Title: peptide-methionine (R)-S-oxide reductase MsrB (msrB), Vibrio parahaemolyticus

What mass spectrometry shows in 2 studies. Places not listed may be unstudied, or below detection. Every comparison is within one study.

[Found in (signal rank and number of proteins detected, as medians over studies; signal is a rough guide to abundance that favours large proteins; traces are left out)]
• cultured cells — rank 1100 of 2200 (1 study)
• biofilm — rank 960 of 1600 (1 study)

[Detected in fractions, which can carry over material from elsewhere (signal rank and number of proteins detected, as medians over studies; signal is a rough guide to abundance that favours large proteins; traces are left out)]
• cultured cells, culture medium — rank 200 of 790 (1 study)